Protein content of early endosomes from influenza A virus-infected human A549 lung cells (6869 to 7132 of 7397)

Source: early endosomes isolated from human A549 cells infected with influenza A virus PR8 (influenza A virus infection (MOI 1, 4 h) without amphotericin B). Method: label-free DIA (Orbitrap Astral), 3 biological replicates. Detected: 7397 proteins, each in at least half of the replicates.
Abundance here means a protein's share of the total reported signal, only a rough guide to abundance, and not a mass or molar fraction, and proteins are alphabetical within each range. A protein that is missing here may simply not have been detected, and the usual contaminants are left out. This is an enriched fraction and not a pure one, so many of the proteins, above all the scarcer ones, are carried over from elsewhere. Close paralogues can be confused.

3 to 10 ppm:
Annexin (A8K2L6); Angio-associated migratory cell protein (AAMP) [Q13685]: annotated in: cell membrane and cytoplasm; Rho GTPase-activating protein 11A (ARHGAP11A) [Q6P4F7]: annotated in: nucleus; Rho GTPase-activating protein 27 (ARHGAP27) [Q6ZUM4]: annotated in: cytoplasm and membrane; Arylsulfatase G (ARSG) [Q96EG1]: annotated in: lysosome; Prenylcysteine oxidase 1 (B7Z3Y2); BRISC and BRCA1-A complex member 1 (BABAM1) [Q9NWV8]: annotated in: cytoplasm and nucleus; BRCA2 and CDKN1A-interacting protein (BCCIP) [Q9P287]: annotated in: nucleus and cytoplasm; Dehydrogenase/reductase SDR family member 6 (BDH2) [Q9BUT1]: annotated in: cytoplasm; Protein CASC3 (CASC3) [O15234]: annotated in: cytoplasm and perinuclear region; E3 SUMO-protein ligase CBX4 (CBX4) [O00257]: annotated in: nucleus; Coiled-coil domain-containing protein 77 (CCDC77) [Q9BR77]; Centromere-associated protein E (CENPE) [Q02224]: annotated in: chromosome and centromere; Muscarinic acetylcholine receptor M3 (CHRM3) [P20309]: annotated in: cell membrane and postsynaptic cell membrane; Carnitine O-palmitoyltransferase 2, mitochondrial (CPT2) [P23786]: annotated in: mitochondrion; CBP80/20-dependent translation initiation factor (CTIF) [O43310]: annotated in: cytoplasm and perinuclear region; Lariat debranching enzyme (DBR1) [Q9UK59]: annotated in: nucleus; Probable ATP-dependent RNA helicase DHX40 (DHX40) [Q8IX18]; GTP-binding protein Di-Ras1 (DIRAS1) [O95057]: annotated in: cell membrane; Uncharacterized protein DKFZp781E0833 (DKFZp781E0833) [Q6M1B7]; Dual specificity tyrosine-phosphorylation-regulated kinase 1B (DYRK1B) [Q9Y463]: annotated in: nucleus and nucleolus; Erythroid differentiation-related factor 1 (EDRF1) [Q3B7T1]: annotated in: nucleus.
Protein EVI2B (EVI2B) [P34910]: annotated in: membrane; Fibrinogen C domain-containing protein 1 (FIBCD1) [Q8N539]: annotated in: membrane; FAD-dependent oxidoreductase domain-containing protein 1 (FOXRED1) [Q96CU9]: annotated in: mitochondrion; 40S small subunit processome assembly factor 1 (FSAF1) [Q8NDD1]: annotated in: chromosome and nucleus; FUN14 domain-containing protein 1 (FUNDC1) [Q8IVP5]: annotated in: mitochondrion; GA-binding protein alpha chain (GABPA) [Q06546]: annotated in: nucleus; Glycine dehydrogenase (decarboxylating), mitochondrial (GLDC) [P23378]: annotated in: mitochondrion; Guanine nucleotide-binding protein G(I)/G(S)/G(O) subunit gamma-2 (GNG2) [P59768]: annotated in: cell membrane; Hepatocyte growth factor activator serine protease (HGFAC) [Q04756]: annotated in: secreted; Transcription factor HIVEP2 (HIVEP2) [P31629]: annotated in: nucleus; 3-hydroxy-3-methylglutaryl-coenzyme A reductase (HMGCR) [P04035]: annotated in: endoplasmic reticulum and peroxisome; BLOC-3 complex member HPS1 (HPS1) [Q92902]; Isocitrate dehydrogenase [NAD] subunit gamma, mitochondrial (IDH3G) [P51553]: annotated in: mitochondrion; Intraflagellar transport protein 172 homolog (IFT172) [Q9UG01]: annotated in: cell projection and cilium; Inhibitor of nuclear factor kappa-B kinase subunit epsilon (IKBKE) [Q14164]: annotated in: cytoplasm and nucleus; Kalirin (KALRN) [O60229]: annotated in: cytoplasm and cytoskeleton; Ketohexokinase (KHK) [P50053]; Putative monooxygenase p33MONOX (KIAA1191) [Q96A73]: annotated in: cytoplasm; Importin subunit alpha-3 (KPNA4) [O00629]: annotated in: cytoplasm and nucleus; Protein KRI1 homolog (KRI1) [Q8N9T8]; Leishmanolysin-like peptidase (LMLN) [Q96KR4]: annotated in: cytoplasm and lipid droplet; Leucine-rich repeat-containing protein 4B (LRRC4B) [Q9NT99]: annotated in: membrane and presynaptic cell membrane.
Latexin (LXN) [Q9BS40]: annotated in: cytoplasm; Lysosomal-trafficking regulator (LYST) [Q99698]: annotated in: cytoplasm; Microtubule-associated protein RP/EB family member 3 (MAPRE3) [Q9UPY8]: annotated in: cytoplasm and cytoskeleton; Serine/threonine-protein kinase MARK1 (MARK1) [Q9P0L2]: annotated in: cell membrane and cytoplasm; Metallo-beta-lactamase domain-containing protein 1 (MBLAC1) [A4D2B0]: annotated in: cytoplasm and cytosol; N(6)-adenosine-methyltransferase catalytic subunit METTL3 (METTL3) [Q86U44]: annotated in: nucleus and cytoplasm; Protein AF1q (MLLT11) [Q13015]: annotated in: nucleus and cytoplasm; M-phase phosphoprotein 9 (MPHOSPH9) [Q99550]: annotated in: cytoplasm and cytoskeleton; S-methyl-5'-thioadenosine phosphorylase (MTAP) [Q13126]: annotated in: cytoplasm and nucleus; Mitochondrial amidoxime-reducing component 1 (MTARC1) [Q5VT66]: annotated in: mitochondrion and membrane; NADH dehydrogenase [ubiquinone] 1 alpha subcomplex subunit 8 (NDUFA8) [P51970]: annotated in: mitochondrion; NADH dehydrogenase [ubiquinone] iron-sulfur protein 6, mitochondrial (NDUFS6) [O75380]: annotated in: mitochondrion; Transcriptional repressor NF-X1 (NFX1) [Q12986]: annotated in: nucleus; Ribosome biogenesis protein NSA2 homolog (NSA2) [O95478]: annotated in: nucleus and nucleolus; Nucleotide triphosphate diphosphatase NUDT15 (NUDT15) [Q9NV35]; Origin recognition complex subunit 1 (ORC1) [Q13415]: annotated in: nucleus; Succinyl-CoA:3-ketoacid coenzyme A transferase 1, mitochondrial (OXCT1) [P55809]: annotated in: mitochondrion; PCNA-associated factor (PCLAF) [Q15004]: annotated in: nucleus and cytoplasm; 3',5'-cyclic-AMP phosphodiesterase 4D (PDE4D) [Q08499]: annotated in: apical cell membrane and cytoplasm; PH domain leucine-rich repeat-containing protein phosphatase 1 (PHLPP1) [O60346]: annotated in: cytoplasm and membrane; PMS1 protein homolog 1 (PMS1) [P54277]: annotated in: nucleus; Protein phosphatase 1A (PPM1A) [P35813]: annotated in: nucleus and cytoplasm.
R3H and coiled-coil domain-containing protein 1 (R3HCC1) [Q9Y3T6]; Cell cycle checkpoint protein RAD17 (RAD17) [O75943]: annotated in: nucleus and chromosome; Serine hydrolase RBBP9 (RBBP9) [O75884]; Ribokinase (RBKS) [Q9H477]: annotated in: cytoplasm and nucleus; Regulator of G-protein signaling 12 (RGS12) [O14924]: annotated in: nucleus and cytoplasm; Regulator of microtubule dynamics protein 2 (RMDN2) [Q96LZ7]: annotated in: membrane and cytoplasm; RNA 3'-terminal phosphate cyclase (RTCA) [O00442]: annotated in: nucleus and nucleoplasm; Sphingosine 1-phosphate receptor 5 (S1PR5) [Q9H228]: annotated in: cell membrane; Serpin B11 (SERPINB11) [Q96P15]: annotated in: cytoplasm; Pigment epithelium-derived factor (SERPINF1) [P36955]: annotated in: secreted and melanosome; E3 ubiquitin-protein ligase SH3RF2 (SH3RF2) [Q8TEC5]: annotated in: nucleus; Protein Shroom1 (SHROOM1) [Q2M3G4]: annotated in: cytoplasm and cytoskeleton; Mitochondrial inner membrane m-AAA protease component paraplegin (SPG7) [Q9UQ90]: annotated in: mitochondrion; START domain-containing protein 10 (STARD10) [Q9Y365]: annotated in: cell projection and cilium; Suppressor of fused homolog (SUFU) [Q9UMX1]: annotated in: cytoplasm and nucleus; Transcription initiation factor TFIID subunit 6 (TAF6) [P49848]: annotated in: nucleus; Tubulin-specific chaperone C (TBCC) [Q15814]: annotated in: cytoplasm; Tudor domain-containing protein 3 (TDRD3) [Q9H7E2]: annotated in: cytoplasm and nucleus; Protein timeless homolog (TIMELESS) [Q9UNS1]: annotated in: nucleus and chromosome; Mitochondrial import inner membrane translocase subunit Tim10 B (TIMM10B) [Q9Y5J6]: annotated in: mitochondrion; Transmembrane protein 106A (TMEM106A) [Q96A25]: annotated in: cell membrane; tRNA (adenine(58)-N(1))-methyltransferase catalytic subunit TRMT61A (TRMT61A) [Q96FX7]: annotated in: nucleus.
Gamma-tubulin complex component 5 (TUBGCP5) [Q96RT8]: annotated in: cytoplasm and cytoskeleton; Uridine phosphorylase 1 (UPP1) [Q16831]; Ubiquitin carboxyl-terminal hydrolase 34 (USP34) [Q70CQ2]; WD repeat, SAM and U-box domain-containing protein 1 (WDSUB1) [Q8N9V3]; Protein YAE1 homolog (YAE1) [Q9NRH1]: annotated in: cytoplasm and nucleus; Zinc finger CCCH domain-containing protein 14 (ZC3H14) [Q6PJT7]: annotated in: nucleus and cytoplasm; Zinc finger CCCH domain-containing protein 7A (ZC3H7A) [Q8IWR0]: annotated in: nucleus; Zinc finger protein OZF (ZNF146) [Q15072]: annotated in: nucleus; Zinc finger protein 511 (ZNF511) [Q8NB15]: annotated in: nucleus.

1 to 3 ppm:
MTOR-associated protein MEAK7 (A8K5C2); Acyl-coenzyme A thioesterase 11 (ACOT11) [Q8WXI4]: annotated in: mitochondrion and cytoplasm; Long-chain-fatty-acid--CoA ligase 5 (ACSL5) [Q9ULC5]: annotated in: mitochondrion and endoplasmic reticulum; Actin maturation protease (ACTMAP) [Q5BKX5]: annotated in: cytoplasm; A disintegrin and metalloproteinase with thrombospondin motifs 9 (ADAMTS9) [Q9P2N4]: annotated in: secreted and extracellular space; Aryl hydrocarbon receptor (AHR) [P35869]: annotated in: cytoplasm and nucleus; Activating molecule in BECN1-regulated autophagy protein 1 (AMBRA1) [Q9C0C7]: annotated in: endoplasmic reticulum and cytoplasm; Ankyrin repeat domain-containing protein 54 (ANKRD54) [Q6NXT1]: annotated in: nucleus and cytoplasm; Rho GTPase-activating protein 42 (ARHGAP42) [A6NI28]; Rho guanine nucleotide exchange factor 25 (ARHGEF25) [Q86VW2]: annotated in: cell membrane and cytoplasm; Aryl hydrocarbon receptor nuclear translocator (ARNT) [P27540]: annotated in: nucleus.
Arylsulfatase D (ARSD) [P51689]: annotated in: lysosome; Aspartate beta-hydroxylase domain-containing protein 2 (ASPHD2) [Q6ICH7]: annotated in: membrane; BAR/IMD domain-containing adapter protein 2-like 2 (BAIAP2L2) [Q6UXY1]: annotated in: cell membrane and cell junction; Bargin (BARGIN) [Q6ZT62]: annotated in: cell membrane and cytoplasm; Nucleosome-remodeling factor subunit BPTF (BPTF) [Q12830]: annotated in: cytoplasm and nucleus; Coiled-coil domain-containing protein 97 (CCDC97) [Q96F63]: annotated in: nucleus; Cdc42 effector protein 3 (CDC42EP3) [Q9UKI2]: annotated in: endomembrane system and cytoplasm; Cyclin-dependent kinase-like 5 (CDKL5) [O76039]: annotated in: nucleus and cytoplasm; Chromodomain Y-like protein (CDYL) [Q9Y232]: annotated in: nucleus and chromosome; Cocaine esterase (CES2) [O00748]: annotated in: endoplasmic reticulum; Cilia- and flagella-associated protein 97 (CFAP97) [Q9P2B7].
Glutathione-specific gamma-glutamylcyclotransferase 2 (CHAC2) [Q8WUX2]: annotated in: cytoplasm and cytosol; Chromatin assembly factor 1 subunit A (CHAF1A) [Q13111]: annotated in: nucleus; Chromodomain-helicase-DNA-binding protein 2 (CHD2) [O14647]: annotated in: nucleus; Chondroitin sulfate synthase 3 (CHSY3) [Q70JA7]: annotated in: Golgi; Cyclin-dependent kinase 2-interacting protein (CINP) [Q9BW66]: annotated in: nucleus; Chloride intracellular channel protein 3 (CLIC3) [O95833]: annotated in: nucleus and membrane; CKLF-like MARVEL transmembrane domain-containing protein 4 (CMTM4) [Q8IZR5]: annotated in: membrane; Collagen alpha-1(X) chain (COL10A1) [Q03692]: annotated in: secreted and extracellular space; Copine-7 (CPNE7) [Q9UBL6]: annotated in: cytoplasm and nucleus; EF-hand calcium-binding domain-containing protein 4B (CRACR2A) [Q9BSW2]: annotated in: cytoplasm and cytoskeleton; CREB-regulated transcription coactivator 1 (CRTC1) [Q6UUV9]: annotated in: cytoplasm and nucleus.
Cathepsin G (CTSG) [P08311]: annotated in: cell membrane and cytoplasmic granule; Cathepsin O (CTSO) [P43234]: annotated in: lysosome; DET1- and DDB1-associated protein 1 (DDA1) [Q9BW61]; Uncharacterized protein DKFZp434D0711 (DKFZp434D0711) [Q8NDF4]; Delta-like protein 4 (DLL4) [Q9NR61]: annotated in: cell membrane; Distal membrane-arm assembly complex protein 2 (DMAC2) [Q9NW81]: annotated in: mitochondrion; Protein kintoun (DNAAF2) [Q9NVR5]: annotated in: cytoplasm and dynein axonemal particle; Diphthine--ammonia ligase (DPH6) [Q7L8W6]; Dual specificity protein phosphatase 14 (DUSP14) [O95147]; Ephrin-A1 (EFNA1) [P20827]: annotated in: cell membrane and secreted; BRCA2-interacting transcriptional repressor EMSY (EMSY) [Q7Z589]: annotated in: nucleus.
N-acetyltransferase ESCO2 (ESCO2) [Q56NI9]: annotated in: nucleus and chromosome; Epithelial splicing regulatory protein 1 (ESRP1) [Q6NXG1]: annotated in: nucleus; Exosome complex component RRP43 (EXOSC8) [Q96B26]: annotated in: cytoplasm and nucleus; Fibulin-1 (FBLN1) [P23142]: annotated in: secreted and extracellular space; F-box only protein 46 (FBXO46) [Q6PJ61]; F-box only protein 6 (FBXO6) [Q9NRD1]: annotated in: cytoplasm; Fasciculation and elongation protein zeta-2 (FEZ2) [Q9UHY8]; FH1/FH2 domain-containing protein 3 (FHOD3) [Q2V2M9]: annotated in: cytoplasm and cytoskeleton; Follistatin-related protein 4 (FSTL4) [Q6MZW2]: annotated in: secreted; Glycine amidinotransferase, mitochondrial (GATM) [P50440]: annotated in: mitochondrion and cytoplasm; GEM-interacting protein (GMIP) [Q9P107].
GPALPP motifs-containing protein 1 (GPALPP1) [Q8IXQ4]; Integral membrane protein GPR137 (GPR137) [Q96N19]: annotated in: lysosome; Eukaryotic peptide chain release factor GTP-binding subunit ERF3B (GSPT2) [Q8IYD1]: annotated in: cytoplasm; Hyaluronan and proteoglycan link protein 3 (HAPLN3) [Q96S86]: annotated in: secreted and extracellular space; Histone deacetylase 7 (HDAC7) [Q8WUI4]: annotated in: nucleus and cytoplasm; Haloacid dehalogenase-like hydrolase domain-containing protein 2 (HDHD2) [Q9H0R4]; Intraflagellar transport protein 43 homolog (IFT43) [Q96FT9]: annotated in: cytoplasm and cytoskeleton; Immortalization up-regulated protein (IMUP) [Q9GZP8]: annotated in: nucleus; Type II inositol 1,4,5-trisphosphate 5-phosphatase (INPP5B) [P32019]: annotated in: cytoplasm and cytosol; Integrator complex subunit 5 (INTS5) [Q6P9B9]: annotated in: nucleus and cytoplasm; IQ domain-containing protein E (IQCE) [Q6IPM2]: annotated in: cell projection and cilium membrane.
Interferon-stimulated 20 kDa exonuclease-like 2 (ISG20L2) [Q9H9L3]: annotated in: nucleus and nucleolus; Inositol-trisphosphate 3-kinase A (ITPKA) [P23677]: annotated in: cytoplasm and cytoskeleton; Junctophilin-2 (JPH2) [Q9BR39]: annotated in: cell membrane and sarcoplasmic reticulum membrane; Transcription factor JunD (JUND) [P17535]: annotated in: nucleus; Katanin p80 WD40 repeat-containing subunit B1 (KATNB1) [Q9BVA0]: annotated in: cytoplasm and cytoskeleton; Kazrin (KAZN) [Q674X7]: annotated in: cytoplasm and cytoskeleton; Lysine-specific demethylase 4B (KDM4B) [O94953]: annotated in: nucleus; Lethal(3)malignant brain tumor-like protein 2 (L3MBTL2) [Q969R5]: annotated in: nucleus; Leucine-rich repeat-containing G-protein coupled receptor 5 (LGR5) [O75473]: annotated in: cell membrane and Golgi; Leucine-rich repeat-containing protein 15 (LRRC15) [Q8TF66]: annotated in: cell membrane; Leucine-zipper-like transcriptional regulator 1 (LZTR1) [Q8N653]: annotated in: endomembrane system and recycling endosome.
Leucine zipper putative tumor suppressor 3 (LZTS3) [O60299]: annotated in: synapse and postsynaptic density; Transcription factor MafG (MAFG) [O15525]: annotated in: nucleus; Dual specificity mitogen-activated protein kinase kinase 7 (MAP2K7) [O14733]: annotated in: nucleus and cytoplasm; Microtubule-associated protein tau (MAPT) [P10636]: annotated in: cytoplasm and cytosol; Protein max (MAX) [P61244]: annotated in: nucleus and cell projection; Methyl-CpG-binding protein 2 (MECP2) [P51608]: annotated in: nucleus; Enoyl-[acyl-carrier-protein] reductase, mitochondrial (MECR) [Q9BV79]: annotated in: mitochondrion and cytoplasm; Mis18-binding protein 1 (MIS18BP1) [Q6P0N0]: annotated in: nucleus and chromosome; Mpv17-like protein 2 (MPV17L2) [Q567V2]: annotated in: membrane and mitochondrion; Large ribosomal subunit protein uL14m (MRPL14) [Q6P1L8]: annotated in: mitochondrion; Small ribosomal subunit protein uS11m (MRPS11) [P82912]: annotated in: mitochondrion.
Small ribosomal subunit protein uS9m (MRPS9) [P82933]: annotated in: mitochondrion; Cytochrome c oxidase subunit 3 (MT-CO3) [P00414]: annotated in: mitochondrion; Microtubule cross-linking factor 3 (MTCL3) [Q5TF21]: annotated in: membrane; Phosphatidylinositol-3,5-bisphosphate 3-phosphatase MTMR14 (MTMR14) [Q8NCE2]: annotated in: cytoplasm; Poly(A) RNA polymerase, mitochondrial (MTPAP) [Q9NVV4]: annotated in: cytoplasm and mitochondrion; N-alpha-acetyltransferase 40 (NAA40) [Q86UY6]: annotated in: cytoplasm and nucleus; Nicotinate phosphoribosyltransferase (NAPRT) [Q6XQN6]: annotated in: cytoplasm and cytosol; Nck-associated protein 5-like (NCKAP5L) [Q9HCH0]: annotated in: cytoplasm and cytoskeleton; Nuclear distribution protein nudE-like 1 (NDEL1) [Q9GZM8]: annotated in: cytoplasm and cytoskeleton; NADH dehydrogenase [ubiquinone] 1 alpha subcomplex subunit 2 (NDUFA2) [O43678]: annotated in: mitochondrion; Arginine-hydroxylase NDUFAF5, mitochondrial (NDUFAF5) [Q5TEU4]: annotated in: mitochondrion.
NF-kappa-B inhibitor alpha (NFKBIA) [P25963]: annotated in: cytoplasm and nucleus; ADP-ribose glycohydrolase OARD1 (OARD1) [Q9Y530]: annotated in: nucleus and nucleoplasm; Oxysterol-binding protein-related protein 2 (OSBPL2) [Q9H1P3]: annotated in: cytoplasm and cytosol; Oxysterol-binding protein-related protein 6 (OSBPL6) [Q9BZF3]: annotated in: cytoplasm and cytosol; Protein mono-ADP-ribosyltransferase PARP12 (PARP12) [Q9H0J9]: annotated in: nucleus and Golgi; Protocadherin beta-8 (PCDHB8) [Q9UN66]: annotated in: cell membrane; Platelet endothelial aggregation receptor 1 (PEAR1) [Q5VY43]: annotated in: cell membrane and cell projection; Protein-glucosylgalactosylhydroxylysine glucosidase (PGGHG) [Q32M88]; Pleckstrin homology-like domain family B member 3 (PHLDB3) [Q6NSJ2]; Polycystin-1 (PKD1) [P98161]: annotated in: cell membrane and cell projection; Cytosolic phospholipase A2 beta (PLA2G4B) [P0C869]: annotated in: cytoplasm and cytosol.
Phospholipase A and acyltransferase 3 (PLAAT3) [P53816]: annotated in: cell membrane and cytoplasm; Serine/threonine-protein kinase PLK2 (PLK2) [Q9NYY3]: annotated in: cytoplasm and cytoskeleton; Serine/threonine-protein phosphatase 2A 56 kDa regulatory subunit gamma isoform (PPP2R5C) [Q13362]: annotated in: nucleus and chromosome; Prolyl endopeptidase-like (PREPL) [Q4J6C6]: annotated in: cytoplasm and cytosol; Peroxiredoxin-like 2C (PRXL2C) [Q7RTV5]; Proactivator polypeptide-like 1 (PSAPL1) [Q6NUJ1]: annotated in: secreted; Phosphatidylglycerophosphatase and protein-tyrosine phosphatase 1 (PTPMT1) [Q8WUK0]: annotated in: mitochondrion; R3H domain-containing protein 1 (R3HDM1) [Q15032]; Rab GTPase-activating protein 1-like (RABGAP1L) [Q5R372]: annotated in: cytoplasmic vesicle and early endosome; Ras GTPase-activating protein 4 (RASA4) [O43374]: annotated in: cytoplasm and cytosol; DNA endonuclease RBBP8 (RBBP8) [Q99708]: annotated in: nucleus and chromosome.
RNA-binding protein 6 (RBM6) [P78332]: annotated in: nucleus; DNA-binding protein REPIN1 (REPIN1) [Q9BWE0]: annotated in: nucleus and cytoplasm; DNA-binding protein RFX5 (RFX5) [P48382]: annotated in: nucleus; Required for meiotic nuclear division protein 1 homolog (RMND1) [Q9NWS8]: annotated in: mitochondrion; Ribonuclease H2 subunit C (RNASEH2C) [Q8TDP1]: annotated in: nucleus; RNA-binding region-containing protein 3 (RNPC3) [Q96LT9]: annotated in: nucleus; Ribonuclease P protein subunit p40 (RPP40) [O75818]: annotated in: nucleus and nucleolus; Arginine/serine-rich coiled-coil protein 2 (RSRC2) [Q7L4I2]; RUN domain-containing protein 1 (RUNDC1) [Q96C34]; RWD domain-containing protein 4 (RWDD4) [Q6NW29]; Sphingosine 1-phosphate receptor 1 (S1PR1) [P21453]: annotated in: cell membrane and endosome.
SAC3 domain-containing protein 1 (SAC3D1) [A6NKF1]: annotated in: cytoplasm and cytoskeleton; Protein SCAI (SCAI) [Q8N9R8]: annotated in: membrane and nucleus; Stearoyl-CoA desaturase 5 (SCD5) [Q86SK9]: annotated in: endoplasmic reticulum; Sodium channel and clathrin linker 1 (SCLT1) [Q96NL6]: annotated in: cytoplasm and cytoskeleton; Sodium channel protein type 2 subunit alpha (SCN2A) [Q99250]: annotated in: cell membrane; Semaphorin-3F (SEMA3F) [Q13275]: annotated in: secreted; Selenide, water dikinase 1 (SEPHS1) [P49903]: annotated in: cell membrane and nucleus; Lysosomal amino acid transporter 1 homolog (SLC66A1) [Q6ZP29]: annotated in: lysosome; Nonsense-mediated mRNA decay factor SMG7 (SMG7) [Q92540]: annotated in: cytoplasm and nucleus; Spermine oxidase (SMOX) [Q9NWM0]: annotated in: cytoplasm and nucleus; Clathrin coat assembly protein AP180 (SNAP91) [O60641]: annotated in: cell membrane and membrane.
Afadin- and alpha-actinin-binding protein (SSX2IP) [Q9Y2D8]: annotated in: cell junction and adherens junction; Sulfotransferase 2B1 (SULT2B1) [O00204]: annotated in: cytoplasm and cytosol; Rho GTPase-activating protein SYDE1 (SYDE1) [Q6ZW31]; Synaptotagmin-13 (SYT13) [Q7L8C5]: annotated in: membrane; Threonine--tRNA ligase, mitochondrial (TARS2) [Q9BW92]: annotated in: mitochondrion; TBC1 domain family member 13 (TBC1D13) [Q9NVG8]: annotated in: membrane and cytoplasm; TBC1 domain family member 30 (TBC1D30) [Q9Y2I9]: annotated in: cell membrane; Tectonin beta-propeller repeat-containing protein 1 (TECPR1) [Q7Z6L1]: annotated in: cytoplasmic vesicle and autophagosome membrane; Telomeric repeat-binding factor 1 (TERF1) [P54274]: annotated in: nucleus and cytoplasm; Alpha-globin transcription factor CP2 (TFCP2) [Q12800]: annotated in: nucleus; Transducin-like enhancer protein 3 (TLE3) [Q04726]: annotated in: nucleus.
Transmembrane protein 131-like (TMEM131L) [A2VDJ0]: annotated in: cell membrane and cytoplasm; Protein O-mannosyl-transferase TMEM260 (TMEM260) [Q9NX78]: annotated in: endoplasmic reticulum and membrane; Hamartin (TSC1) [Q92574]: annotated in: lysosome and cytoplasm; TPA-induced transmembrane protein (TTMP) [Q5BVD1]: annotated in: endoplasmic reticulum and cell membrane; Gamma-tubulin complex component 6 (TUBGCP6) [Q96RT7]: annotated in: cytoplasm and cytoskeleton; Ubiquitin-like protein 7 (UBL7) [Q96S82]; Protein unc-13 homolog D (UNC13D) [Q70J99]: annotated in: cytoplasm and membrane; Ubiquitin carboxyl-terminal hydrolase 16 (USP16) [Q9Y5T5]: annotated in: nucleus and cytoplasm; WD repeat-containing protein 37 (WDR37) [Q9Y2I8]: annotated in: cytoplasm and nucleus; WD repeat domain phosphoinositide-interacting protein 1 (WIPI1) [Q5MNZ9]: annotated in: Golgi and endosome; Threonylcarbamoyl-AMP synthase (YRDC) [Q86U90]: annotated in: cytoplasm and mitochondrion.
Zinc finger and BTB domain-containing protein 11 (ZBTB11) [O95625]: annotated in: nucleus and nucleolus; Zinc fingers and homeoboxes protein 2 (ZHX2) [Q9Y6X8]: annotated in: nucleus.